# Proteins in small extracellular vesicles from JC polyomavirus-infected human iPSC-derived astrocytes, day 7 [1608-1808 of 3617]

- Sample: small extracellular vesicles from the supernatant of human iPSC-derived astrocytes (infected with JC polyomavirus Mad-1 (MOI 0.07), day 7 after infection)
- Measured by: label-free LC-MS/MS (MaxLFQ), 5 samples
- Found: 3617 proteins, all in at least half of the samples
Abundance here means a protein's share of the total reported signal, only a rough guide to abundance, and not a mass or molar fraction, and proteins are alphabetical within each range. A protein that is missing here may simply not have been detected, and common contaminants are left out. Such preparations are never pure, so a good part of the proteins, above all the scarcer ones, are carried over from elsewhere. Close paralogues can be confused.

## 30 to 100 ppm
{"Gene name": "ABHD12", "Description": "Lysophosphatidylserine lipase ABHD12", "Usual location": "endoplasmic reticulum"}
{"Gene name": "ACAA1", "Description": "3-ketoacyl-CoA thiolase, peroxisomal", "Usual location": "peroxisome"}
{"Gene name": "ACADVL", "Description": "Very long-chain specific acyl-CoA dehydrogenase, mitochondrial", "Usual location": "mitochondrion"}
{"Gene name": "ACAT1", "Description": "Acetyl-CoA acetyltransferase, mitochondrial", "Usual location": "mitochondrion"}
{"Gene name": "ACIN1", "Description": "Apoptotic chromatin condensation inducer in the nucleus", "Usual location": "nucleus and nucleoplasm"}
{"Gene name": "ACO1", "Description": "Cytoplasmic aconitate hydratase", "Usual location": "cytoplasm and cytosol"}
{"Gene name": "ACTL6A", "Description": "Actin-like protein 6A", "Usual location": "nucleus"}
{"Gene name": "ADAMTS15", "Description": "A disintegrin and metalloproteinase with thrombospondin motifs 15", "Usual location": "secreted and extracellular space"}
{"Gene name": "ADGRE5", "Description": "Adhesion G protein-coupled receptor E5", "Usual location": "cell membrane and secreted"}
{"Gene name": "AMPD2", "Description": "AMP deaminase 2", "Usual location": ""}
{"Gene name": "AMPH", "Description": "Amphiphysin", "Usual location": "cytoplasmic vesicle and secretory vesicle"}
{"Gene name": "ANKRD13A", "Description": "Ankyrin repeat domain-containing protein 13A", "Usual location": "cell membrane and late endosome"}
{"Gene name": "ANTXR1", "Description": "Anthrax toxin receptor 1", "Usual location": "cell membrane and cell projection"}
{"Gene name": "AP1M1", "Description": "AP-1 complex subunit mu-1", "Usual location": "Golgi and cytoplasmic vesicle"}
{"Gene name": "ARHGAP17", "Description": "Rho GTPase-activating protein 17", "Usual location": "membrane and cytoplasm"}
{"Gene name": "ARHGEF1", "Description": "Rho guanine nucleotide exchange factor 1", "Usual location": "cytoplasm and membrane"}
{"Gene name": "ASMTL", "Description": "Probable bifunctional dTTP/UTP pyrophosphatase/methyltransferase protein", "Usual location": ""}
{"Gene name": "ASPH", "Description": "Aspartyl/asparaginyl beta-hydroxylase", "Usual location": "endoplasmic reticulum and sarcoplasmic reticulum membrane"}
{"Gene name": "ATL1", "Description": "Atlastin-1", "Usual location": "endoplasmic reticulum and Golgi"}
{"Gene name": "ATL3", "Description": "Atlastin-3", "Usual location": "endoplasmic reticulum"}
{"Gene name": "ATP6V1C1", "Description": "V-type proton ATPase subunit C 1", "Usual location": "cytoplasmic vesicle and secretory vesicle"}
{"Gene name": "ATXN10", "Description": "Ataxin-10", "Usual location": "cytoplasm and perinuclear region"}
{"Gene name": "BAG6", "Description": "Large proline-rich protein BAG6", "Usual location": "cytoplasm and cytosol"}
{"Gene name": "BLMH", "Description": "Bleomycin hydrolase", "Usual location": "cytoplasm and cytoplasmic granule"}
{"Gene name": "BTN2A1/BTN2A2", "Description": "Butyrophilin subfamily 2 member A1", "Usual location": "membrane"}
{"Gene name": "BTN3A3", "Description": "Butyrophilin subfamily 3 member A3", "Usual location": "cell membrane"}
{"Gene name": "CBARP", "Description": "Voltage-dependent calcium channel beta subunit-associated regulatory protein", "Usual location": "cytoplasmic vesicle and secretory vesicle"}
{"Gene name": "CBX3", "Description": "Chromobox protein homolog 3", "Usual location": "nucleus"}
{"Gene name": "CC2D1A", "Description": "Coiled-coil and C2 domain-containing protein 1A", "Usual location": "cytoplasm and nucleus"}
{"Gene name": "CCNY", "Description": "Cyclin-Y", "Usual location": "cell membrane and nucleus"}
{"Gene name": "CCS", "Description": "Copper chaperone for superoxide dismutase", "Usual location": "cytoplasm"}
{"Gene name": "CD200", "Description": "OX-2 membrane glycoprotein", "Usual location": "cell membrane"}
{"Gene name": "CD58", "Description": "Lymphocyte function-associated antigen 3", "Usual location": "cell membrane"}
{"Gene name": "CDC42BPA", "Description": "Serine/threonine-protein kinase MRCK alpha", "Usual location": "cytoplasm and cell projection"}
{"Gene name": "CDH6", "Description": "Cadherin-6", "Usual location": "cell membrane"}
{"Gene name": "CEP55", "Description": "Centrosomal protein of 55 kDa", "Usual location": "cytoplasm and cytoskeleton"}
{"Gene name": "CHD4", "Description": "Chromodomain-helicase-DNA-binding protein 4", "Usual location": "nucleus and cytoplasm"}
{"Gene name": "CHMP2B", "Description": "Charged multivesicular body protein 2b", "Usual location": "cytoplasm and cytosol"}
{"Gene name": "CIAO2B", "Description": "Cytosolic iron-sulfur assembly component 2B", "Usual location": "nucleus and cytoplasm"}
{"Gene name": "COPS3", "Description": "COP9 signalosome complex subunit 3", "Usual location": "cytoplasm and nucleus"}
{"Gene name": "COPS9", "Description": "COP9 signalosome complex subunit 9", "Usual location": "nucleus and cytoplasm"}
{"Gene name": "CORO2B", "Description": "Coronin-2B", "Usual location": "cytoplasm and cytoskeleton"}
{"Gene name": "CP", "Description": "Ceruloplasmin", "Usual location": "secreted"}
{"Gene name": "CSK", "Description": "Tyrosine-protein kinase CSK", "Usual location": "cytoplasm and cell membrane"}
{"Gene name": "CZIB", "Description": "CXXC motif containing zinc binding protein", "Usual location": ""}
{"Gene name": "DCLK2", "Description": "Serine/threonine-protein kinase DCLK2", "Usual location": "cytoplasm and cytoskeleton"}
{"Gene name": "DCTN5", "Description": "Dynactin subunit 5", "Usual location": "cytoplasm and cytoskeleton"}
{"Gene name": "DDB1", "Description": "DNA damage-binding protein 1", "Usual location": "cytoplasm and nucleus"}
{"Gene name": "DDX21", "Description": "Nucleolar RNA helicase 2", "Usual location": "nucleus and nucleolus"}
{"Gene name": "DGKA", "Description": "Diacylglycerol kinase alpha", "Usual location": "cytoplasm and cytosol"}
{"Gene name": "DLD", "Description": "Dihydrolipoyl dehydrogenase, mitochondrial", "Usual location": "mitochondrion and nucleus"}
{"Gene name": "DNPH1", "Description": "5-hydroxymethyl-dUMP N-hydrolase", "Usual location": "cytoplasm and nucleus"}
{"Gene name": "DOCK5", "Description": "Dedicator of cytokinesis protein 5", "Usual location": "cytoplasm and cell membrane"}
{"Gene name": "DOCK7", "Description": "Dedicator of cytokinesis protein 7", "Usual location": "cell projection and axon"}
{"Gene name": "DUSP3", "Description": "Dual specificity protein phosphatase 3", "Usual location": "nucleus and cytoplasm"}
{"Gene name": "ECPAS", "Description": "Proteasome adapter and scaffold protein ECM29", "Usual location": "endoplasmic reticulum and endosome"}
{"Gene name": "EHD3", "Description": "EH domain-containing protein 3", "Usual location": "recycling endosome membrane and cell membrane"}
{"Gene name": "EIF1B", "Description": "Eukaryotic translation initiation factor 1b", "Usual location": ""}
{"Gene name": "EIF3L", "Description": "Eukaryotic translation initiation factor 3 subunit L", "Usual location": "cytoplasm"}
{"Gene name": "EIF4A3", "Description": "Eukaryotic initiation factor 4A-III", "Usual location": "nucleus and cytoplasm"}
{"Gene name": "EIF4E", "Description": "Eukaryotic translation initiation factor 4E", "Usual location": "cytoplasm and p-body"}
{"Gene name": "EPS15", "Description": "Epidermal growth factor receptor substrate 15", "Usual location": "cytoplasm and cell membrane"}
{"Gene name": "EPS8", "Description": "Epidermal growth factor receptor kinase substrate 8", "Usual location": "cytoplasm and cell cortex"}
{"Gene name": "ERBB2", "Description": "Receptor tyrosine-protein kinase erbB-2", "Usual location": "cell membrane and cell projection"}
{"Gene name": "ETF1", "Description": "Eukaryotic peptide chain release factor subunit 1", "Usual location": "cytoplasm"}
{"Gene name": "EVA1A", "Description": "Protein eva-1 homolog A", "Usual location": "endoplasmic reticulum and lysosome"}
{"Gene name": "EXOC1", "Description": "Exocyst complex component 1", "Usual location": "midbody and midbody ring"}
{"Gene name": "F3", "Description": "Tissue factor", "Usual location": "membrane and secreted"}
{"Gene name": "FAHD2A/FAHD2B", "Description": "Oxaloacetate tautomerase FAHD2A, mitochondrial", "Usual location": "mitochondrion"}
{"Gene name": "FKBP9", "Description": "Peptidyl-prolyl cis-trans isomerase FKBP9", "Usual location": "endoplasmic reticulum"}
{"Gene name": "FRMD8", "Description": "FERM domain-containing protein 8", "Usual location": "cytoplasm and cytosol"}
{"Gene name": "GAMT", "Description": "Guanidinoacetate N-methyltransferase", "Usual location": ""}
{"Gene name": "GFRA1", "Description": "GDNF family receptor alpha-1", "Usual location": "cell membrane and Golgi"}
{"Gene name": "GFUS", "Description": "GDP-L-fucose synthase", "Usual location": ""}
{"Gene name": "GMPPB", "Description": "Mannose-1-phosphate guanylyltransferase catalytic subunit beta", "Usual location": "cytoplasm"}
{"Gene name": "GNA12", "Description": "Guanine nucleotide-binding protein subunit alpha-12", "Usual location": "cell membrane and lateral cell membrane"}
{"Gene name": "GNAO1", "Description": "Guanine nucleotide-binding protein G(o) subunit alpha", "Usual location": "cell membrane and membrane"}
{"Gene name": "GPHN", "Description": "Gephyrin", "Usual location": "postsynaptic cell membrane and cell membrane"}
{"Gene name": "GPS1", "Description": "COP9 signalosome complex subunit 1", "Usual location": "cytoplasm and nucleus"}
{"Gene name": "HADH", "Description": "Hydroxyacyl-coenzyme A dehydrogenase, mitochondrial", "Usual location": "mitochondrion"}
{"Gene name": "HLA-DRA", "Description": "HLA class II histocompatibility antigen, DR alpha chain", "Usual location": "cell membrane and endoplasmic reticulum"}
{"Gene name": "HLA-DRB1", "Description": "HLA class II histocompatibility antigen, DRB1 beta chain", "Usual location": "cell membrane and endoplasmic reticulum"}
{"Gene name": "HMGB2", "Description": "High mobility group protein B2", "Usual location": "nucleus and chromosome"}
{"Gene name": "IGDCC4", "Description": "Immunoglobulin superfamily DCC subclass member 4", "Usual location": "cell membrane"}
{"Gene name": "IPO7", "Description": "Importin-7", "Usual location": "cytoplasm and nucleus"}
{"Gene name": "ITCH", "Description": "E3 ubiquitin-protein ligase Itchy homolog", "Usual location": "cell membrane and cytoplasm"}
{"Gene name": "JAG1", "Description": "Protein jagged-1", "Usual location": "membrane and cell membrane"}
{"Gene name": "KANK2", "Description": "KN motif and ankyrin repeat domain-containing protein 2", "Usual location": "cytoplasm and mitochondrion"}
{"Gene name": "KIF1A", "Description": "Kinesin-like protein KIF1A", "Usual location": "cytoplasm and cytoskeleton"}
{"Gene name": "KIF23", "Description": "Kinesin-like protein KIF23", "Usual location": "nucleus and cytoplasm"}
{"Gene name": "KIF2A", "Description": "Kinesin-like protein KIF2A", "Usual location": "cytoplasm and cytoskeleton"}
{"Gene name": "KIF2C", "Description": "Kinesin-like protein KIF2C", "Usual location": "cytoplasm and cytoskeleton"}
{"Gene name": "KRIT1", "Description": "Krev interaction trapped protein 1", "Usual location": "cytoplasm and cytoskeleton"}
{"Gene name": "LMNB2", "Description": "Lamin-B2", "Usual location": "nucleus"}
{"Gene name": "LOX", "Description": "Protein-lysine 6-oxidase", "Usual location": "secreted and extracellular space"}
{"Gene name": "LRRC40", "Description": "Leucine-rich repeat-containing protein 40", "Usual location": ""}
{"Gene name": "LZTFL1", "Description": "Leucine zipper transcription factor-like protein 1", "Usual location": "cytoplasm"}
{"Gene name": "MAGED2", "Description": "Melanoma-associated antigen D2", "Usual location": ""}
{"Gene name": "MAP2", "Description": "Microtubule-associated protein 2", "Usual location": "cytoplasm and cytoskeleton"}
{"Gene name": "MARS1", "Description": "Methionine--tRNA ligase, cytoplasmic", "Usual location": "cytoplasm and cytosol"}
{"Gene name": "METAP1", "Description": "Methionine aminopeptidase 1", "Usual location": "cytoplasm"}
{"Gene name": "MPRIP", "Description": "Myosin phosphatase Rho-interacting protein", "Usual location": ""}
{"Gene name": "MYH14", "Description": "Myosin-14", "Usual location": ""}
{"Gene name": "MYO9B", "Description": "Unconventional myosin-IXb", "Usual location": "cytoplasm and cell cortex"}
{"Gene name": "NAA50", "Description": "N-alpha-acetyltransferase 50", "Usual location": "cytoplasm and nucleus"}
{"Gene name": "NCAPD2", "Description": "Condensin complex subunit 1", "Usual location": "nucleus and cytoplasm"}
{"Gene name": "NCAPH", "Description": "Condensin complex subunit 2", "Usual location": "nucleus and cytoplasm"}
{"Gene name": "NEK9", "Description": "Serine/threonine-protein kinase Nek9", "Usual location": "cytoplasm and nucleus"}
{"Gene name": "NHLRC2", "Description": "NHL repeat-containing protein 2", "Usual location": "cytoplasm and cytosol"}
{"Gene name": "NIPSNAP1", "Description": "Protein NipSnap homolog 1", "Usual location": "mitochondrion"}
{"Gene name": "NQO1", "Description": "NAD(P)H dehydrogenase [quinone] 1", "Usual location": "cytoplasm and cytosol"}
{"Gene name": "NTPCR", "Description": "Cancer-related nucleoside-triphosphatase", "Usual location": ""}
{"Gene name": "NUDCD2", "Description": "NudC domain-containing protein 2", "Usual location": "chromosome and centromere"}
{"Gene name": "OGA", "Description": "Protein O-GlcNAcase", "Usual location": "nucleus and cytoplasm"}
{"Gene name": "OSBPL3", "Description": "Oxysterol-binding protein-related protein 3", "Usual location": "endoplasmic reticulum and cytoplasm"}
{"Gene name": "OSBPL6", "Description": "Oxysterol-binding protein-related protein 6", "Usual location": "cytoplasm and cytosol"}
{"Gene name": "PABPC4", "Description": "Polyadenylate-binding protein 4", "Usual location": "cytoplasm"}
{"Gene name": "PAPSS1", "Description": "Bifunctional 3'-phosphoadenosine 5'-phosphosulfate synthase 1", "Usual location": ""}
{"Gene name": "PAWR", "Description": "PRKC apoptosis WT1 regulator protein", "Usual location": "cytoplasm and nucleus"}
{"Gene name": "PCCA", "Description": "Propionyl-CoA carboxylase alpha chain, mitochondrial", "Usual location": "mitochondrion"}
{"Gene name": "PCCB", "Description": "Propionyl-CoA carboxylase beta chain, mitochondrial", "Usual location": "mitochondrion"}
{"Gene name": "PCDHGC3", "Description": "Protocadherin gamma-C3", "Usual location": "cell membrane"}
{"Gene name": "PDAP1", "Description": "28 kDa heat- and acid-stable phosphoprotein", "Usual location": ""}
{"Gene name": "PHB2", "Description": "Prohibitin-2", "Usual location": "mitochondrion and cytoplasm"}
{"Gene name": "PI4KA", "Description": "Phosphatidylinositol 4-kinase alpha", "Usual location": "cytoplasm and cell membrane"}
{"Gene name": "PIN4", "Description": "Peptidyl-prolyl cis-trans isomerase NIMA-interacting 4", "Usual location": "nucleus and nucleolus"}
{"Gene name": "PIP5K1A", "Description": "Phosphatidylinositol 4-phosphate 5-kinase type-1 alpha", "Usual location": "cell membrane and cytoplasm"}
{"Gene name": "PITPNA", "Description": "Phosphatidylinositol transfer protein alpha isoform", "Usual location": "cytoplasm and nucleus"}
{"Gene name": "PLAT", "Description": "Tissue-type plasminogen activator", "Usual location": "secreted and extracellular space"}
{"Gene name": "PLEKHA5", "Description": "Pleckstrin homology domain-containing family A member 5", "Usual location": "cytoplasm"}
{"Gene name": "PLEKHO1", "Description": "Pleckstrin homology domain-containing family O member 1", "Usual location": "cell membrane and nucleus"}
{"Gene name": "PMVK", "Description": "Phosphomevalonate kinase", "Usual location": "cytoplasm and cytosol"}
{"Gene name": "POLR2C", "Description": "DNA-directed RNA polymerase II subunit RPB3", "Usual location": "nucleus"}
{"Gene name": "PON2", "Description": "Serum paraoxonase/arylesterase 2", "Usual location": "membrane"}
{"Gene name": "PPIL1", "Description": "Peptidyl-prolyl cis-trans isomerase-like 1", "Usual location": "nucleus"}
{"Gene name": "PPIL3", "Description": "Peptidyl-prolyl cis-trans isomerase-like 3", "Usual location": ""}
{"Gene name": "PPM1B", "Description": "Protein phosphatase 1B", "Usual location": "cytoplasm and cytosol"}
{"Gene name": "PPM1G", "Description": "Protein phosphatase 1G", "Usual location": "cytoplasm and membrane"}
{"Gene name": "PPP3CA", "Description": "Protein phosphatase 3 catalytic subunit alpha", "Usual location": "cytoplasm and cell membrane"}
{"Gene name": "PPP3R1", "Description": "Calcineurin subunit B type 1", "Usual location": "cytoplasm and cytosol"}
{"Gene name": "PRPF6", "Description": "Pre-mRNA-processing factor 6", "Usual location": "nucleus and nucleoplasm"}
{"Gene name": "PSD3", "Description": "PH and SEC7 domain-containing protein 3", "Usual location": "cell membrane and cell projection"}
{"Gene name": "PSMB8", "Description": "Proteasome subunit beta type-8", "Usual location": "cytoplasm and nucleus"}
{"Gene name": "PSMD5", "Description": "26S proteasome non-ATPase regulatory subunit 5", "Usual location": ""}
{"Gene name": "PTMA", "Description": "Prothymosin alpha", "Usual location": "nucleus"}
{"Gene name": "PTP4A2", "Description": "Protein tyrosine phosphatase type IVA 2", "Usual location": "cell membrane and early endosome"}
{"Gene name": "PTPRJ", "Description": "Receptor-type tyrosine-protein phosphatase eta", "Usual location": "cell membrane and cell projection"}
{"Gene name": "PTPRK", "Description": "Receptor-type tyrosine-protein phosphatase kappa", "Usual location": "cell junction and adherens junction"}
{"Gene name": "PTTG1IP", "Description": "Pituitary tumor-transforming gene 1 protein-interacting protein", "Usual location": "membrane and cytoplasm"}
{"Gene name": "RAC3", "Description": "Ras-related C3 botulinum toxin substrate 3", "Usual location": "cytoplasm and endomembrane system"}
{"Gene name": "RBM25", "Description": "RNA-binding protein 25", "Usual location": "nucleus and cytoplasm"}
{"Gene name": "REXO2", "Description": "Oligoribonuclease, mitochondrial", "Usual location": "mitochondrion and cytoplasm"}
{"Gene name": "RHOJ", "Description": "Rho-related GTP-binding protein RhoJ", "Usual location": "cell membrane"}
{"Gene name": "RPA1", "Description": "Replication protein A 70 kDa DNA-binding subunit", "Usual location": "nucleus and pml body"}
{"Gene name": "SBF1", "Description": "Myotubularin-related protein 5", "Usual location": "cytoplasm and perinuclear region"}
{"Gene name": "SCAMP2", "Description": "Secretory carrier-associated membrane protein 2", "Usual location": "Golgi and recycling endosome membrane"}
{"Gene name": "SCCPDH", "Description": "Saccharopine dehydrogenase-like oxidoreductase", "Usual location": ""}
{"Gene name": "SCFD1", "Description": "Sec1 family domain-containing protein 1", "Usual location": "cytoplasm and endoplasmic reticulum"}
{"Gene name": "SDSL", "Description": "Serine dehydratase-like", "Usual location": ""}
{"Gene name": "SGPL1", "Description": "Sphingosine-1-phosphate lyase 1", "Usual location": "endoplasmic reticulum"}
{"Gene name": "SH3PXD2B", "Description": "SH3 and PX domain-containing protein 2B", "Usual location": "cytoplasm and cell projection"}
{"Gene name": "SHROOM3", "Description": "Protein Shroom3", "Usual location": "cell junction and adherens junction"}
{"Gene name": "SLC12A4", "Description": "Solute carrier family 12 member 4", "Usual location": "cell membrane"}
{"Gene name": "SLC9A1", "Description": "Sodium/hydrogen exchanger 1", "Usual location": "cell membrane and basolateral cell membrane"}
{"Gene name": "SNTB1", "Description": "Beta-1-syntrophin", "Usual location": "cell membrane and sarcolemma"}
{"Gene name": "SPTBN2", "Description": "Spectrin beta chain, non-erythrocytic 2", "Usual location": "cytoplasm and cytoskeleton"}
{"Gene name": "SRGAP1", "Description": "SLIT-ROBO Rho GTPase-activating protein 1", "Usual location": ""}
{"Gene name": "SRM", "Description": "Spermidine synthase", "Usual location": ""}
{"Gene name": "SRP19", "Description": "Signal recognition particle 19 kDa protein", "Usual location": "cytoplasm and nucleus"}
{"Gene name": "SRP54", "Description": "Signal recognition particle subunit SRP54", "Usual location": "nucleus and cytoplasm"}
{"Gene name": "SRRT", "Description": "Serrate RNA effector molecule homolog", "Usual location": "nucleus and nucleoplasm"}
{"Gene name": "SRSF11", "Description": "Serine/arginine-rich splicing factor 11", "Usual location": "nucleus"}
{"Gene name": "SSR4", "Description": "Translocon-associated protein subunit delta", "Usual location": "endoplasmic reticulum"}
{"Gene name": "STRN", "Description": "Striatin", "Usual location": "cytoplasm and membrane"}
{"Gene name": "SUMO2", "Description": "Small ubiquitin-related modifier 2", "Usual location": "nucleus and pml body"}
{"Gene name": "SVIP", "Description": "Small VCP/p97-interacting protein", "Usual location": "membrane and smooth endoplasmic reticulum membrane"}
{"Gene name": "TAB1", "Description": "TGF-beta-activated kinase 1 and MAP3K7-binding protein 1", "Usual location": "cytoplasm and cytosol"}
{"Gene name": "TAP1", "Description": "Antigen peptide transporter 1", "Usual location": "endoplasmic reticulum"}
{"Gene name": "TGFB1I1", "Description": "Transforming growth factor beta-1-induced transcript 1 protein", "Usual location": "cell junction and focal adhesion"}
{"Gene name": "TIMP1", "Description": "Metalloproteinase inhibitor 1", "Usual location": "secreted"}
{"Gene name": "TMX1", "Description": "Thioredoxin-related transmembrane protein 1", "Usual location": "endoplasmic reticulum and mitochondrion"}
{"Gene name": "TOP1", "Description": "DNA topoisomerase 1", "Usual location": "nucleus and nucleolus"}
{"Gene name": "TRA2B", "Description": "Transformer-2 protein homolog beta", "Usual location": "nucleus"}
{"Gene name": "TRIP10", "Description": "Cdc42-interacting protein 4", "Usual location": "cytoplasm and cytoskeleton"}
{"Gene name": "TRIP6", "Description": "Thyroid receptor-interacting protein 6", "Usual location": "cytoplasm and cytoskeleton"}
{"Gene name": "TSPAN14", "Description": "Tetraspanin-14", "Usual location": "cell membrane"}
{"Gene name": "TST", "Description": "Thiosulfate sulfurtransferase", "Usual location": "mitochondrion"}
{"Gene name": "TUBG1/TUBG2", "Description": "Tubulin gamma-1 chain", "Usual location": "cytoplasm and cytoskeleton"}
{"Gene name": "TXNDC12", "Description": "Thioredoxin domain-containing protein 12", "Usual location": "endoplasmic reticulum"}
{"Gene name": "UBA3", "Description": "NEDD8-activating enzyme E1 catalytic subunit", "Usual location": ""}
{"Gene name": "UBE2I", "Description": "SUMO-conjugating enzyme UBC9", "Usual location": "nucleus and cytoplasm"}
{"Gene name": "UBQLN1", "Description": "Ubiquilin-1", "Usual location": "cytoplasm and nucleus"}
{"Gene name": "UCHL3", "Description": "Ubiquitin carboxyl-terminal hydrolase isozyme L3", "Usual location": "cytoplasm"}
{"Gene name": "UROD", "Description": "Uroporphyrinogen decarboxylase", "Usual location": "cytoplasm and cytosol"}
{"Gene name": "VASN", "Description": "Vasorin", "Usual location": "membrane and secreted"}
{"Gene name": "WDFY1", "Description": "WD repeat and FYVE domain-containing protein 1", "Usual location": "early endosome"}
{"Gene name": "WDR37", "Description": "WD repeat-containing protein 37", "Usual location": "cytoplasm and nucleus"}
{"Gene name": "WDR44", "Description": "WD repeat-containing protein 44", "Usual location": "cytoplasm and cytosol"}
{"Gene name": "WDR48", "Description": "WD repeat-containing protein 48", "Usual location": "nucleus and cytoplasm"}
{"Gene name": "ZMPSTE24", "Description": "CAAX prenyl protease 1 homolog", "Usual location": "endoplasmic reticulum and nucleus"}
{"Gene name": "ZPR1", "Description": "Zinc finger protein ZPR1", "Usual location": "nucleus and nucleolus"}